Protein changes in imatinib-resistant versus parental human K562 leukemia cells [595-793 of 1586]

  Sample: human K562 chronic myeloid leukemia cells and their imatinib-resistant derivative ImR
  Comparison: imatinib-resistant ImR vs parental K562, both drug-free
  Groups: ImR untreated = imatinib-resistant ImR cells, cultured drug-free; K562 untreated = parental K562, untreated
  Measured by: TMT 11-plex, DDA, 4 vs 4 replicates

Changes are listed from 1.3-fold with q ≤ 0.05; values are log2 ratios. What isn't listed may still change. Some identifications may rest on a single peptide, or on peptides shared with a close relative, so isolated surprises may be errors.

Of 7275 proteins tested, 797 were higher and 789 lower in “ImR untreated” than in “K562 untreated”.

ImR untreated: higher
  HSPA4L, Heat shock 70 kDa protein 4L [O95757]  +0.8, 4/4 agree
  SFXN3, Sideroflexin-3 [Q9BWM7]  +0.8, 4/4 agree
  SLC44A2, Choline transporter-like protein 2 [Q8IWA5]  +0.8, 4/4 agree
  ALDH1L1, Cytosolic 10-formyltetrahydrofolate dehydrogenase [O75891]  +0.8, 4/4 agree
  IVNS1ABP, Influenza virus NS1A-binding protein [Q9Y6Y0]  +0.8, 4/4 agree
  DUSP3, Dual specificity protein phosphatase 3 [P51452]  +0.8, 2/2 agree
  EHD2, EH domain-containing protein 2 [Q9NZN4]  +0.8, 4/4 agree
  KRT18, Keratin, type I cytoskeletal 18 [P05783]  +0.8, 4/4 agree
  LPCAT1, Lysophosphatidylcholine acyltransferase 1 [Q8NF37]  +0.8, 4/4 agree
  ENDOD1, Endonuclease domain-containing 1 protein [O94919]  +0.8, 4/4 agree
  GDPD1, Lysophospholipase D GDPD1 [Q8N9F7]  +0.8, 4/4 agree
  LCAT, Phosphatidylcholine-sterol acyltransferase [P04180]  +0.8, 4/4 agree
  TP53RK, EKC/KEOPS complex subunit TP53RK [Q96S44]  +0.8, 4/4 agree
  MME, Neprilysin [P08473]  +0.8, 4/4 agree
  PRKAG1, 5'-AMP-activated protein kinase subunit gamma-1 [P54619]  +0.8, 4/4 agree
  OXCT1, Succinyl-CoA:3-ketoacid coenzyme A transferase 1, mitochondrial [P55809]  +0.8, 4/4 agree
  PPIF, Peptidyl-prolyl cis-trans isomerase F, mitochondrial [P30405]  +0.8, 4/4 agree
  ARL5B, ADP-ribosylation factor-like protein 5B [Q96KC2]  +0.8, 4/4 agree
  AGRN, Agrin [O00468]  +0.8, 4/4 agree
  ATP1B1, Sodium/potassium-transporting ATPase subunit beta-1 [P05026]  +0.8, 4/4 agree
  TMEM33, Transmembrane protein 33 [P57088]  +0.8, 4/4 agree
  DYNLL1, Dynein light chain 1, cytoplasmic [P63167]  +0.8, 4/4 agree
  NAA11, N-alpha-acetyltransferase 11 [Q9BSU3]  +0.8, 4/4 agree
  TMEM192, Transmembrane protein 192 [Q8IY95]  +0.8, 4/4 agree
  WRAP73, WD repeat-containing protein WRAP73 [Q9P2S5]  +0.8, 4/4 agree
  GNPAT, Dihydroxyacetone phosphate acyltransferase [O15228]  +0.8, 4/4 agree
  ABCB10, ATP-binding cassette sub-family B member 10, mitochondrial [Q9NRK6]  +0.8, 4/4 agree
  MFSD10, Major facilitator superfamily domain-containing protein 10 [Q14728]  +0.8, 4/4 agree
  ARPC1A, Actin-related protein 2/3 complex subunit 1A [Q92747]  +0.8, 4/4 agree
  AP3S1, AP-3 complex subunit sigma-1 [Q92572]  +0.8, 4/4 agree
  TIMM8B, Mitochondrial import inner membrane translocase subunit Tim8 B [Q9Y5J9]  +0.8, 2/2 agree
  CTSF, Cathepsin F [Q9UBX1]  +0.8, 4/4 agree
  LRRC57, Leucine-rich repeat-containing protein 57 [Q8N9N7]  +0.8, 2/2 agree
  DCXR, L-xylulose reductase [Q7Z4W1]  +0.7, 4/4 agree
  SDHC, Succinate dehydrogenase cytochrome b560 subunit, mitochondrial [Q99643]  +0.7, 4/4 agree
  PGS1, CDP-diacylglycerol--glycerol-3-phosphate 3-phosphatidyltransferase, mitochondrial [Q32NB8]  +0.7, 2/2 agree
  MAP3K5, Mitogen-activated protein kinase kinase kinase 5 [Q99683]  +0.7, 4/4 agree
  ARG2, Arginase-2, mitochondrial [P78540]  +0.7, 4/4 agree
  MIB2, E3 ubiquitin-protein ligase MIB2 [Q96AX9]  +0.7, 4/4 agree
  GUK1, Guanylate kinase [Q16774]  +0.7, 4/4 agree
  RALGPS2, Ras-specific guanine nucleotide-releasing factor RalGPS2 [Q86X27]  +0.7, 4/4 agree
  TBC1D10A, TBC1 domain family member 10A [Q9BXI6]  +0.7, 2/2 agree
  TFE3, Transcription factor E3 [P19532]  +0.7, 2/2 agree
  TTC7B, Tetratricopeptide repeat protein 7B [Q86TV6]  +0.7, 4/4 agree
  COPS3, COP9 signalosome complex subunit 3 [Q9UNS2]  +0.7, 4/4 agree
  DHRS7, Dehydrogenase/reductase SDR family member 7 [Q9Y394]  +0.7, 4/4 agree
  FAM210A, Protein FAM210A [Q96ND0]  +0.7, 4/4 agree
  RNF141, RING finger protein 141 [Q8WVD5]  +0.7, 2/2 agree
  AK6, Adenylate kinase isoenzyme 6 [Q9Y3D8]  +0.7, 4/4 agree
  YOD1, Ubiquitin thioesterase OTU1 [Q5VVQ6]  +0.7, 4/4 agree
  ATP5F1A, ATP synthase F(1) complex subunit alpha, mitochondrial [P25705]  +0.7, 4/4 agree
  PTS, 6-pyruvoyl tetrahydrobiopterin synthase [Q03393]  +0.7, 4/4 agree
  MACROD1, ADP-ribose glycohydrolase MACROD1 [Q9BQ69]  +0.7, 4/4 agree
  ZNF672, Zinc finger protein 672 [Q499Z4]  +0.7, 4/4 agree
  FAM20B, Glycosaminoglycan xylosylkinase [O75063]  +0.7, 4/4 agree
  RAB32, Ras-related protein Rab-32 [Q13637]  +0.7, 4/4 agree
  ATP5F1C, ATP synthase F(1) complex subunit gamma, mitochondrial [P36542]  +0.7, 4/4 agree
  RPP14, Ribonuclease P protein subunit p14 [O95059]  +0.7, 2/2 agree
  ARF4, ADP-ribosylation factor 4 [P18085]  +0.7, 4/4 agree
  CLEC11A, C-type lectin domain family 11 member A [Q9Y240]  +0.7, 4/4 agree
  NDUFAB1, Acyl carrier protein, mitochondrial [O14561]  +0.7, 4/4 agree
  IPO4, Importin-4 [Q8TEX9]  +0.7, 4/4 agree
  IGF2BP2, Insulin-like growth factor 2 mRNA-binding protein 2 [Q9Y6M1]  +0.7, 4/4 agree
  SLC18B1, MFS-type transporter SLC18B1 [Q6NT16]  +0.7, 4/4 agree
  ANGEL1, Protein angel homolog 1 [Q9UNK9]  +0.7, 4/4 agree
  CLIC6, Chloride intracellular channel protein 6 [Q96NY7]  +0.7, 4/4 agree
  F10, Coagulation factor X [P00742]  +0.7, 4/4 agree
  ELMOD2, ELMO domain-containing protein 2 [Q8IZ81]  +0.7, 4/4 agree
  TOMM20, Mitochondrial import receptor subunit TOM20 homolog [Q15388]  +0.7, 4/4 agree
  ALG13, UDP-N-acetylglucosamine transferase subunit ALG13 [Q9NP73]  +0.7, 2/2 agree
  COQ8A, Atypical kinase COQ8A, mitochondrial [Q8NI60]  +0.7, 4/4 agree
  MYF6, Myogenic factor 6 [P23409]  +0.7, 4/4 agree
  PDLIM4, PDZ and LIM domain protein 4 [P50479]  +0.7, 4/4 agree
  Mgu, Uroporphyrinogen-III synthase [P10746]  +0.7, 4/4 agree
  DGKE, Diacylglycerol kinase epsilon [P52429]  +0.7, 4/4 agree
  CLN5, Bis(monoacylglycero)phosphate synthase CLN5 [O75503]  +0.7, 3/3 agree
  NCDN, Neurochondrin [Q9UBB6]  +0.7, 4/4 agree
  NDUFB8, NADH dehydrogenase [ubiquinone] 1 beta subcomplex subunit 8, mitochondrial [O95169]  +0.7, 4/4 agree
  CD55, Complement decay-accelerating factor [P08174]  +0.7, 4/4 agree
  SCO2, Protein SCO2 homolog, mitochondrial [O43819]  +0.7, 2/2 agree
  LANCL1, Glutathione S-transferase LANCL1 [O43813]  +0.7, 4/4 agree
  ENPP3, Ectonucleotide pyrophosphatase/phosphodiesterase family member 3 [O14638]  +0.7, 4/4 agree
  LETMD1, LETM1 domain-containing protein 1 [Q6P1Q0]  +0.7, 4/4 agree
  DYNLT1, Dynein light chain Tctex-type 1 [P63172]  +0.7, 4/4 agree
  CBLB, E3 ubiquitin-protein ligase CBL-B [Q13191]  +0.7, 4/4 agree
  CDCP1, CUB domain-containing protein 1 [Q9H5V8]  +0.7, 4/4 agree
  SIPA1L1, Signal-induced proliferation-associated 1-like protein 1 [O43166]  +0.7, 4/4 agree
  B3GNT5, Lactosylceramide 1,3-N-acetyl-beta-D-glucosaminyltransferase [Q9BYG0]  +0.7, 2/2 agree
  ME2, NAD-dependent malic enzyme, mitochondrial [P23368]  +0.7, 4/4 agree
  SFN, 14-3-3 protein sigma [P31947]  +0.7, 4/4 agree
  KIR2DL1, Killer cell immunoglobulin-like receptor 2DL1 [P43626]  +0.7, 2/2 agree
  AHSA1, Activator of 90 kDa heat shock protein ATPase homolog 1 [O95433]  +0.7, 4/4 agree
  HSD17B10, 3-hydroxyacyl-CoA dehydrogenase type-2 [Q99714]  +0.7, 4/4 agree
  PDP1, [Pyruvate dehydrogenase [acetyl-transferring]]-phosphatase 1, mitochondrial [Q9P0J1]  +0.7, 4/4 agree
  MECR, Enoyl-[acyl-carrier-protein] reductase, mitochondrial [Q9BV79]  +0.7, 4/4 agree
  HM13, Signal peptide peptidase [Q8TCT9]  +0.7, 4/4 agree
  PRPS2, Ribose-phosphate pyrophosphokinase 2 [P11908]  +0.7, 4/4 agree
  EEF1A2, Elongation factor 1-alpha 2 [Q05639]  +0.7, 4/4 agree
  CFL2, Cofilin-2 [Q9Y281]  +0.7, 2/2 agree
  WDR41, WD repeat-containing protein 41 [Q9HAD4]  +0.7, 4/4 agree

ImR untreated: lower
  SEPTIN7, Septin-7 [Q16181]  -0.7, 4/4 agree
  YARS1, Tyrosine--tRNA ligase, cytoplasmic [P54577]  -0.7, 4/4 agree
  SEPTIN3, Neuronal-specific septin-3 [Q9UH03]  -0.7, 4/4 agree
  ARL6IP6, ADP-ribosylation factor-like protein 6-interacting protein 6 [Q8N6S5]  -0.7, 4/4 agree
  P4HA1, Prolyl 4-hydroxylase subunit alpha-1 [P13674]  -0.7, 4/4 agree
  NSFL1C, NSFL1 cofactor p47 [Q9UNZ2]  -0.7, 4/4 agree
  DENR, Density-regulated protein [O43583]  -0.7, 4/4 agree
  SLC48A1, Heme transporter HRG1 [Q6P1K1]  -0.7, 4/4 agree
  NKAP, NF-kappa-B-activating protein [Q8N5F7]  -0.7, 4/4 agree
  CTBS, Di-N-acetylchitobiase [Q01459]  -0.7, 4/4 agree
  NES, Nestin [P48681]  -0.7, 4/4 agree
  PIK3CG, Phosphatidylinositol 4,5-bisphosphate 3-kinase catalytic subunit gamma isoform [P48736]  -0.7, 4/4 agree
  MTF2, Metal-response element-binding transcription factor 2 [Q9Y483]  -0.7, 4/4 agree
  ARID3A, AT-rich interactive domain-containing protein 3A [Q99856]  -0.7, 4/4 agree
  ROCK1, Rho-associated protein kinase 1 [Q13464]  -0.7, 4/4 agree
  MRTFA, Myocardin-related transcription factor A [Q969V6]  -0.7, 4/4 agree
  NPC2, NPC intracellular cholesterol transporter 2 [P61916]  -0.7, 4/4 agree
  C6orf47, Uncharacterized protein C6orf47 [O95873]  -0.7, 4/4 agree
  PACS2, Phosphofurin acidic cluster sorting protein 2 [Q86VP3]  -0.7, 2/2 agree
  PKP3, Plakophilin-3 [Q9Y446]  -0.7, 4/4 agree
  ENO1, Alpha-enolase [P06733]  -0.7, 4/4 agree
  SMARCC2, SWI/SNF complex subunit SMARCC2 [Q8TAQ2]  -0.7, 4/4 agree
  EPC2, Enhancer of polycomb homolog 2 [Q52LR7]  -0.7, 4/4 agree
  SAMSN1, SAM domain-containing protein SAMSN-1 [Q9NSI8]  -0.7, 4/4 agree
  RIF1, Telomere-associated protein RIF1 [Q5UIP0]  -0.7, 4/4 agree
  PSMB10, Proteasome subunit beta type-10 [P40306]  -0.7, 4/4 agree
  HDGFL3, Hepatoma-derived growth factor-related protein 3 [Q9Y3E1]  -0.7, 4/4 agree
  TMUB2, Transmembrane and ubiquitin-like domain-containing protein 2 [Q71RG4]  -0.7, 4/4 agree
  NXF2, Nuclear RNA export factor 2 [Q9GZY0]  -0.7, 4/4 agree
  SNRNP48, U11/U12 small nuclear ribonucleoprotein 48 kDa protein [Q6IEG0]  -0.7, 4/4 agree
  SNX1, Sorting nexin-1 [Q13596]  -0.7, 4/4 agree
  BNIP2, BCL2/adenovirus E1B 19 kDa protein-interacting protein 2 [Q12982]  -0.7, 4/4 agree
  ARHGAP17, Rho GTPase-activating protein 17 [Q68EM7]  -0.7, 4/4 agree
  SRPK2, SRSF protein kinase 2 [P78362]  -0.7, 4/4 agree
  SCD, Stearoyl-CoA desaturase [O00767]  -0.7, 4/4 agree
  NFIA, Nuclear factor 1 A-type [Q12857]  -0.7, 4/4 agree
  CTU2, Cytoplasmic tRNA 2-thiolation protein 2 [Q2VPK5]  -0.7, 4/4 agree
  KCNN4, Intermediate conductance calcium-activated potassium channel protein 4 [O15554]  -0.7, 4/4 agree
  ZNF592, Zinc finger protein 592 [Q92610]  -0.7, 4/4 agree
  IRAG2, Inositol 1,4,5-triphosphate receptor associated 2 [Q12912]  -0.7, 4/4 agree
  ME1, NADP-dependent malic enzyme [P48163]  -0.7, 4/4 agree
  PLIN3, Perilipin-3 [O60664]  -0.7, 4/4 agree
  SLC25A12, Electrogenic aspartate/glutamate antiporter SLC25A12, mitochondrial [O75746]  -0.7, 4/4 agree
  ZC3H18, Zinc finger CCCH domain-containing protein 18 [Q86VM9]  -0.7, 4/4 agree
  TOM1L2, TOM1-like protein 2 [Q6ZVM7]  -0.7, 4/4 agree
  RPS6KA1, Ribosomal protein S6 kinase alpha-1 [Q15418]  -0.7, 4/4 agree
  NFYB, Nuclear transcription factor Y subunit beta [P25208]  -0.7, 4/4 agree
  SNX11, Sorting nexin-11 [Q9Y5W9]  -0.7, 4/4 agree
  CBX4, E3 SUMO-protein ligase CBX4 [O00257]  -0.7, 4/4 agree
  ARHGEF6, Rho guanine nucleotide exchange factor 6 [Q15052]  -0.7, 4/4 agree
  TLK1, Serine/threonine-protein kinase tousled-like 1 [Q9UKI8]  -0.7, 4/4 agree
  PCYT2, Ethanolamine-phosphate cytidylyltransferase [Q99447]  -0.7, 4/4 agree
  PEDS1, Plasmanylethanolamine desaturase 1 [A5PLL7]  -0.7, 4/4 agree
  RDX, Radixin [P35241]  -0.7, 4/4 agree
  RAD21, Double-strand-break repair protein rad21 homolog [O60216]  -0.6, 4/4 agree
  NFATC2, Nuclear factor of activated T-cells, cytoplasmic 2 [Q13469]  -0.6, 4/4 agree
  PAN3, PAN2-PAN3 deadenylation complex subunit PAN3 [Q58A45]  -0.6, 4/4 agree
  RP2, Protein XRP2 [O75695]  -0.6, 4/4 agree
  PBK, Lymphokine-activated killer T-cell-originated protein kinase [Q96KB5]  -0.6, 4/4 agree
  ARG1, Arginase-1 [P05089]  -0.6, 2/2 agree
  LNPK, Endoplasmic reticulum junction formation protein lunapark [Q9C0E8]  -0.6, 4/4 agree
  CIR1, Corepressor interacting with RBPJ 1 [Q86X95]  -0.6, 4/4 agree
  BAD, Bcl2-associated agonist of cell death [Q92934]  -0.6, 4/4 agree
  HPRT1, Hypoxanthine-guanine phosphoribosyltransferase [P00492]  -0.6, 4/4 agree
  PTPN9, Tyrosine-protein phosphatase non-receptor type 9 [P43378]  -0.6, 4/4 agree
  TPP1, Tripeptidyl-peptidase 1 [O14773]  -0.6, 4/4 agree
  HIRIP3, HIRA-interacting protein 3 [Q9BW71]  -0.6, 4/4 agree
  STAT5A, Signal transducer and activator of transcription 5A [P42229]  -0.6, 4/4 agree
  LMNA, Prelamin-A/C [P02545]  -0.6, 4/4 agree
  BLM, RecQ-like DNA helicase BLM [P54132]  -0.6, 4/4 agree
  TXNDC9, Thioredoxin domain-containing protein 9 [O14530]  -0.6, 4/4 agree
  ZNF280C, Zinc finger protein 280C [Q8ND82]  -0.6, 4/4 agree
  GALNT12, Polypeptide N-acetylgalactosaminyltransferase 12 [Q8IXK2]  -0.6, 4/4 agree
  UBE2E3, Ubiquitin-conjugating enzyme E2 E3 [Q969T4]  -0.6, 4/4 agree
  SPAG5, Sperm-associated antigen 5 [Q96R06]  -0.6, 4/4 agree
  USP8, Ubiquitin carboxyl-terminal hydrolase 8 [P40818]  -0.6, 4/4 agree
  PSMB9, Proteasome subunit beta type-9 [P28065]  -0.6, 2/2 agree
  STARD10, START domain-containing protein 10 [Q9Y365]  -0.6, 4/4 agree
  RAB3IL1, Guanine nucleotide exchange factor for Rab-3A [Q8TBN0]  -0.6, 4/4 agree
  CBX3, Chromobox protein homolog 3 [Q13185]  -0.6, 4/4 agree
  POGLUT3, Protein O-glucosyltransferase 3 [Q7Z4H8]  -0.6, 4/4 agree
  TAF15, TATA-binding protein-associated factor 2N [Q92804]  -0.6, 4/4 agree
  UTP14A, U3 small nucleolar RNA-associated protein 14 homolog A [Q9BVJ6]  -0.6, 4/4 agree
  CORO7, Coronin-7 [P57737]  -0.6, 4/4 agree
  DGKZ, Diacylglycerol kinase zeta [Q13574]  -0.6, 4/4 agree
  REXO5, RNA exonuclease 5 [Q96IC2]  -0.6, 4/4 agree
  MRTFB, Myocardin-related transcription factor B [Q9ULH7]  -0.6, 4/4 agree
  ZNF768, Zinc finger protein 768 [Q9H5H4]  -0.6, 4/4 agree
  LMAN2L, VIP36-like protein [Q9H0V9]  -0.6, 4/4 agree
  SEMA4C, Semaphorin-4C [Q9C0C4]  -0.6, 4/4 agree
  STAT6, Signal transducer and activator of transcription 6 [P42226]  -0.6, 4/4 agree
  FADS1, Acyl-CoA (8-3)-desaturase [O60427]  -0.6, 4/4 agree
  GSN, Gelsolin [P06396]  -0.6, 4/4 agree
  DDX41, Probable ATP-dependent RNA helicase DDX41 [Q9UJV9]  -0.6, 4/4 agree
  ZCCHC8, Zinc finger CCHC domain-containing protein 8 [Q6NZY4]  -0.6, 4/4 agree
  AGFG2, Arf-GAP domain and FG repeat-containing protein 2 [O95081]  -0.6, 4/4 agree
  BCL10, B-cell lymphoma/leukemia 10 [O95999]  -0.6, 4/4 agree
  CCDC97, Coiled-coil domain-containing protein 97 [Q96F63]  -0.6, 4/4 agree
  FKBP15, FK506-binding protein 15 [Q5T1M5]  -0.6, 4/4 agree